Title: Whole proteome of wild-type adult mouse brainstem [1-275 of 6606]

Brainstem tissue from adult wild-type mice was lysed in urea and analysed as a whole-tissue proteome. These animals carry no TurboID biotin ligase and serve as a reference for a study that used cell type-specific proximity labelling in noradrenergic neurons of the locus coeruleus, a small brainstem nucleus that supplies most of the brain's norepinephrine. This sample is the total lysate, not a streptavidin-enriched fraction.

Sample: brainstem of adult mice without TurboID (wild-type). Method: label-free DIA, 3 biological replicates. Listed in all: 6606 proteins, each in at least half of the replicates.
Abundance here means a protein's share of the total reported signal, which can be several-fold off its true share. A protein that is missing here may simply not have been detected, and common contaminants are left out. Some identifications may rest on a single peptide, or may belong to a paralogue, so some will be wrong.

gene	name	amount (%)
Mbp	Myelin basic protein	8
Plp1	Myelin proteolipid protein	3.7
Tuba4a	Tubulin alpha-4A chain	2.8
Tuba1c	Tubulin alpha-1C chain	2.2
Tubb6	Tubulin beta-6 chain	1.4
Atp1a3	Sodium/potassium-transporting ATPase subunit alpha-3	1.3
Ckb	Creatine kinase B-type	1.3
Gapdh	Glyceraldehyde-3-phosphate dehydrogenase	1.1
Atp1b1	Sodium/potassium-transporting ATPase subunit beta-1	0.99
Eno1	Alpha-enolase	0.97
Nefm	Neurofilament medium polypeptide	0.87
Ywhae	14-3-3 protein epsilon	0.83
Tubb3	Tubulin beta-3 chain	0.82
Nefl	Neurofilament light polypeptide	0.71
Rps27a	Ubiquitin-ribosomal protein eS31 fusion protein	0.7
Tubb4a	Tubulin beta-4A chain	0.69
Slc25a4	ADP/ATP translocase 1	0.68
H2bc21	Histone H2B type 2-E	0.63
Sod1	Superoxide dismutase [Cu-Zn]	0.6
Tubb5	Tubulin beta-5 chain	0.56
Dpysl2	Dihydropyrimidinase-related protein 2	0.53
Aldoa	Fructose-bisphosphate aldolase A	0.51
Pkm	Pyruvate kinase PKM	0.51
Atp1a2	Sodium/potassium-transporting ATPase subunit alpha-2	0.5
Tubb2a	Tubulin beta-2A chain	0.5
Ppia	Peptidyl-prolyl cis-trans isomerase A	0.46
Aldoc	Fructose-bisphosphate aldolase C	0.46
H2ax	Histone H2AX	0.46
Slc1a2	Excitatory amino acid transporter 2	0.4
Atp1b2	Sodium/potassium-transporting ATPase subunit beta-2	0.39
Tubb4b	Tubulin beta-4B chain	0.39
Rpl7	Large ribosomal subunit protein uL30	0.38
Tuba1a	Tubulin alpha-1A chain	0.38
Ywhag	14-3-3 protein gamma	0.37
Mog	Myelin-oligodendrocyte glycoprotein	0.36
Eef1a1	Elongation factor 1-alpha 1	0.36
Tppp	Tubulin polymerization-promoting protein	0.35
Hspa5	Endoplasmic reticulum chaperone BiP	0.34
Sncb	Beta-synuclein	0.34
Nefh	Neurofilament heavy polypeptide	0.31
Hspa8	Heat shock cognate 71 kDa protein	0.3
Ldhb	L-lactate dehydrogenase B chain	0.3
Hsp90ab1	Heat shock protein HSP 90-beta	0.29
Gnao1	Guanine nucleotide-binding protein G(o) subunit alpha	0.29
Eno2	Gamma-enolase	0.29
H2bc14/H2bc18/H2bc4/…	Histone H2B type 1-M	0.29
Glul	Glutamine synthetase	0.28
Uchl1	Ubiquitin carboxyl-terminal hydrolase isozyme L1	0.27
Mtco2	Cytochrome c oxidase subunit 2	0.26
Tpi1	Triosephosphate isomerase	0.26
Gnb1	Guanine nucleotide-binding protein G(I)/G(S)/G(T) subunit beta-1	0.26
Vdac1	Non-selective voltage-gated ion channel VDAC1	0.25
Ap2a1	AP-2 complex subunit alpha-1	0.25
Prkaca	cAMP-dependent protein kinase catalytic subunit alpha	0.25
Pgk1	Phosphoglycerate kinase 1	0.24
Ina	Alpha-internexin	0.24
Msr1	Macrophage scavenger receptor types I and II	0.23
Psmb4	Proteasome subunit beta type-4	0.23
Pgam1	Phosphoglycerate mutase 1	0.22
Ca2	Carbonic anhydrase 2	0.22
Slc25a5	ADP/ATP translocase 2	0.22
Ywhaz	14-3-3 protein zeta/delta	0.22
Pvalb	Parvalbumin alpha	0.22
Slc6a11	Sodium- and chloride-dependent GABA transporter 3	0.22
Tuba8	Tubulin alpha-8 chain	0.21
Stxbp1	Syntaxin-binding protein 1	0.21
Cldn11	Claudin-11	0.21
Rab14	Ras-related protein Rab-14	0.21
Hoxb8	Homeobox protein Hox-B8	0.2
Stx1b	Syntaxin-1B	0.19
Eno3	Beta-enolase	0.19
Cfl1	Cofilin-1	0.19
Prxl2b	Prostamide/prostaglandin F synthase	0.19
Cfl2	Cofilin-2	0.19
U2af2	Splicing factor U2AF 65 kDa subunit	0.18
H2ac11/H2ac12/H2ac13/…	Histone H2A type 1-G	0.18
Ndufa4	Cytochrome c oxidase subunit NDUFA4	0.18
Cox6b1	Cytochrome c oxidase subunit 6B1	0.18
Gstm3	Glutathione S-transferase Mu 3	0.18
Bbs5	BBSome complex member BBS5	0.18
Cltc	Clathrin heavy chain 1	0.18
Pebp1	Phosphatidylethanolamine-binding protein 1	0.17
Ywhab	14-3-3 protein beta/alpha	0.17
Thy1	Thy-1 membrane glycoprotein	0.17
Vdac3	Non-selective voltage-gated ion channel VDAC3	0.17
Arl2bp	ADP-ribosylation factor-like protein 2-binding protein	0.17
Hbb-b1	Hemoglobin subunit beta-1	0.17
Hsp90b1	Endoplasmin	0.16
Syp	Synaptophysin	0.16
Syn1	Synapsin-1	0.16
Vdac2	Non-selective voltage-gated ion channel VDAC2	0.16
Igll1	Immunoglobulin lambda-like polypeptide 1	0.16
Nsf	Vesicle-fusing ATPase	0.16
Gfap	Glial fibrillary acidic protein	0.15
Cdk5r1	Cyclin-dependent kinase 5 activator 1	0.15
Slc25a3	Solute carrier family 25 member 3	0.15
Atp6v1a	V-type proton ATPase catalytic subunit A	0.15
Ca13	Carbonic anhydrase 13	0.15
Mrpl12	Large ribosomal subunit protein bL12m	0.15
Hba	Hemoglobin subunit alpha	0.15
Plaur	Urokinase plasminogen activator surface receptor	0.15
Mapt	Microtubule-associated protein tau	0.14
Basp1	Brain acid soluble protein 1	0.14
Eef1a2	Elongation factor 1-alpha 2	0.13
Cers4	Ceramide synthase 4	0.13
Prdx6	Peroxiredoxin-6	0.13
Mag	Myelin-associated glycoprotein	0.13
Ywhaq	14-3-3 protein theta	0.13
Mea1	Male-enhanced antigen 1	0.12
Nme1	Nucleoside diphosphate kinase A	0.12
Rab10	Ras-related protein Rab-10	0.12
Gap43	Neuromodulin	0.12
Dbi	Acyl-CoA-binding protein	0.12
Txndc17	Thioredoxin domain-containing protein 17	0.12
Nup85	Nuclear pore complex protein Nup85	0.12
Cbln4	Cerebellin-4	0.12
Tkt	Transketolase	0.12
Hsp90aa1	Heat shock protein HSP 90-alpha	0.12
Aqp4	Aquaporin-4	0.12
Golga3	Golgin subfamily A member 3	0.12
Sirt2	NAD-dependent protein deacetylase sirtuin-2	0.12
Gpi	Glucose-6-phosphate isomerase	0.12
Dnaja1	DnaJ homolog subfamily A member 1	0.11
Acox1	Peroxisomal acyl-coenzyme A oxidase 1	0.11
Dnm1	Dynamin-1	0.11
Rtn3	Reticulon-3	0.11
S100b	Protein S100-B	0.11
Defb6	Beta-defensin 6	0.11
Atp1a1	Sodium/potassium-transporting ATPase subunit alpha-1	0.11
Gdi1	Rab GDP dissociation inhibitor alpha	0.11
Rab3a	Ras-related protein Rab-3A	0.11
Acot7	Cytosolic acyl coenzyme A thioester hydrolase	0.11
Qdpr	Dihydropteridine reductase	0.11
Mpc2	Mitochondrial pyruvate carrier 2	0.11
Vsnl1	Visinin-like protein 1	0.1
Gstm1	Glutathione S-transferase Mu 1	0.1
Cend1	Cell cycle exit and neuronal differentiation protein 1	0.1
Ass1	Argininosuccinate synthase	0.1
Ppp2r1a	Serine/threonine-protein phosphatase 2A 65 kDa regulatory subunit A alpha isoform	0.1
Syn2	Synapsin-2	0.1
Calb2	Calretinin	0.1
Rgs11	Regulator of G-protein signaling 11	0.1
Prdx1	Peroxiredoxin-1	0.1
Slc25a11	Mitochondrial 2-oxoglutarate/malate carrier protein	0.099
Dlg4	Disks large homolog 4	0.099
Rac1	Ras-related C3 botulinum toxin substrate 1	0.099
Plscr2	Phospholipid scramblase 2	0.098
Calm1/Calm2/Calm3	Calmodulin-1	0.098
Ctla2a	Protein CTLA-2-alpha	0.097
Ncam1	Neural cell adhesion molecule 1	0.097
Gstp1	Glutathione S-transferase P 1	0.095
Ndrg2	Protein NDRG2	0.095
Pfn2	Profilin-2	0.095
Prdx2	Peroxiredoxin-2	0.095
Rtn1	Reticulon-1	0.094
Gtf2i	General transcription factor II-I	0.094
Gpm6a	Neuronal membrane glycoprotein M6-a	0.092
Cenpq	Centromere protein Q	0.091
Rpl30	Large ribosomal subunit protein eL30	0.091
Dcaf12	DDB1- and CUL4-associated factor 12	0.091
Arhgdia	Rho GDP-dissociation inhibitor 1	0.091
Tmem135	Transmembrane protein 135	0.09
Ahcyl1	S-adenosylhomocysteine hydrolase-like protein 1	0.09
Hk1	Hexokinase-1	0.089
Hint1	Adenosine 5'-monophosphoramidase HINT1	0.089
Rnmt	mRNA cap guanine-N(7) methyltransferase	0.089
Gabra1	Gamma-aminobutyric acid receptor subunit alpha-1	0.089
Tspan2	Tetraspanin-2	0.087
Timm44	Mitochondrial import inner membrane translocase subunit TIM44	0.087
Map1a	Microtubule-associated protein 1A	0.086
Snap25	Synaptosomal-associated protein 25	0.086
Gnb2	Guanine nucleotide-binding protein G(I)/G(S)/G(T) subunit beta-2	0.086
Vamp2	Vesicle-associated membrane protein 2	0.083
Anxa5	Annexin A5	0.082
Cd81	CD81 antigen	0.082
Hnrnpa2b1	Heterogeneous nuclear ribonucleoproteins A2/B1	0.08
Gstm5	Glutathione S-transferase Mu 5	0.08
Slc1a3	Excitatory amino acid transporter 1	0.079
Sall3	Sal-like protein 3	0.079
Gnb1l	Guanine nucleotide-binding protein subunit beta-like protein 1	0.078
Arf5	ADP-ribosylation factor 5	0.077
Syt2	Synaptotagmin-2	0.077
Ca12	Carbonic anhydrase 12	0.077
Fth1	Ferritin heavy chain	0.076
Unc5c	Netrin receptor UNC5C	0.076
Rab1a	Ras-related protein Rab-1A	0.075
Arf2	ADP-ribosylation factor 2	0.075
Ywhah	14-3-3 protein eta	0.074
Ankrd34b	Ankyrin repeat domain-containing protein 34B	0.072
Park7	Parkinson disease protein 7 homolog	0.072
Tbcb	Tubulin-folding cofactor B	0.072
Rnf183	E3 ubiquitin-protein ligase RNF183	0.071
Ube2n	Ubiquitin-conjugating enzyme E2 N	0.07
Cisd1	CDGSH iron-sulfur domain-containing protein 1	0.07
Rfc2	Replication factor C subunit 2	0.07
Gja1	Gap junction alpha-1 protein	0.069
Tubal3	Tubulin alpha chain-like 3	0.068
Rap1b	Ras-related protein Rap-1b	0.068
Bcas1	Breast carcinoma-amplified sequence 1 homolog	0.068
Pcmt1	Protein-L-isoaspartate(D-aspartate) O-methyltransferase	0.067
Cplx1	Complexin-1	0.067
Map1lc3b	Microtubule-associated protein 1 light chain 3 beta	0.067
Phb2	Prohibitin-2	0.067
Canx	Calnexin	0.066
Dnajc5	DnaJ homolog subfamily C member 5	0.066
Sh3gl2	Endophilin-A1	0.066
Ang3	Angiogenin-3	0.065
Alx4	Homeobox protein aristaless-like 4	0.065
Txn	Thioredoxin	0.065
Epb41l3	Band 4.1-like protein 3	0.065
Septin6	Septin-6	0.065
Ndufa8	NADH dehydrogenase [ubiquinone] 1 alpha subcomplex subunit 8	0.065
Dlx6	Homeobox protein DLX-6	0.065
Osbpl1a	Oxysterol-binding protein-related protein 1	0.064
Atp6v1e1	V-type proton ATPase subunit E 1	0.064
Fkbp1a	Peptidyl-prolyl cis-trans isomerase FKBP1A	0.064
Ppa1	Inorganic pyrophosphatase	0.064
Rack1	Small ribosomal subunit protein RACK1	0.064
Marcks	Myristoylated alanine-rich C-kinase substrate	0.063
Ghitm	Growth hormone-inducible transmembrane protein	0.063
Cox6c	Cytochrome c oxidase subunit 6C	0.063
Gfpt1	Glutamine--fructose-6-phosphate aminotransferase [isomerizing] 1	0.063
Mif	Macrophage migration inhibitory factor	0.063
Glo1	Lactoylglutathione lyase	0.063
Wdr48	WD repeat-containing protein 48	0.062
Nfasc	Neurofascin	0.062
P3h4	Endoplasmic reticulum protein SC65	0.062
Ap3s1	AP-3 complex subunit sigma-1	0.062
Uqcrb	Cytochrome b-c1 complex subunit 7	0.062
Napb	Beta-soluble NSF attachment protein	0.062
Syngr3	Synaptogyrin-3	0.062
Rit2	GTP-binding protein Rit2	0.061
Tssk3	Testis-specific serine/threonine-protein kinase 3	0.061
Pdlim1	PDZ and LIM domain protein 1	0.061
Pfn1	Profilin-1	0.061
Il27	Interleukin-27 subunit alpha	0.061
Ogdh	2-oxoglutarate dehydrogenase complex component E1	0.06
Vamp1	Vesicle-associated membrane protein 1	0.059
Csrp1	Cysteine and glycine-rich protein 1	0.059
Cntn1	Contactin-1	0.058
Stip1	Stress-induced-phosphoprotein 1	0.058
Septin7	Septin-7	0.057
Pura	Transcriptional activator protein Pur-alpha	0.057
Acsl6	Long-chain-fatty-acid--CoA ligase 6	0.057
H1-0	Histone H1.0	0.056
Ran	GTP-binding nuclear protein Ran	0.056
Pllp	Plasmolipin	0.056
Tpcn2	Two pore channel protein 2	0.056
Omg	Oligodendrocyte-myelin glycoprotein	0.055
Ndufa13	NADH dehydrogenase [ubiquinone] 1 alpha subcomplex subunit 13	0.055
Rps7	Small ribosomal subunit protein eS7	0.055
Ube2v1	Ubiquitin-conjugating enzyme E2 variant 1	0.055
Tnr	Tenascin-R	0.055
Acyp1	Acylphosphatase-1	0.054
Tppp3	Tubulin polymerization-promoting protein family member 3	0.054
Vapa	Vesicle-associated membrane protein-associated protein A	0.054
Ak1	Adenylate kinase isoenzyme 1	0.053
Snap91	Clathrin coat assembly protein AP180	0.053
Slc4a4	Electrogenic sodium bicarbonate cotransporter 1	0.052
Wif1	Wnt inhibitory factor 1	0.052
Camk2b	Calcium/calmodulin-dependent protein kinase type II subunit beta	0.052
Atp2b2	Plasma membrane calcium-transporting ATPase 2	0.051
Id1	DNA-binding protein inhibitor ID-1	0.051
Ap2m1	AP-2 complex subunit mu	0.05
Map6	Microtubule-associated protein 6	0.05
Atp1b3	Sodium/potassium-transporting ATPase subunit beta-3	0.05
Pacsin1	Protein kinase C and casein kinase substrate in neurons protein 1	0.049
Lgi3	Leucine-rich repeat LGI family member 3	0.049
Rab5b	Ras-related protein Rab-5B	0.049
Smchd1	Structural maintenance of chromosomes flexible hinge domain-containing protein 1	0.049
Nme2	Nucleoside diphosphate kinase B	0.049
Lhb	Lutropin subunit beta	0.049
Dhrs4	Dehydrogenase/reductase SDR family member 4	0.049
Hspa12a	Heat shock 70 kDa protein 12A	0.048
Kpnb1	Importin subunit beta-1	0.048

Myelin basic protein, proteolipid protein and myelin-oligodendrocyte glycoprotein rank near the top, in line with the dense myelinated fibre tracts of the brainstem, and the neurofilament chains are also prominent.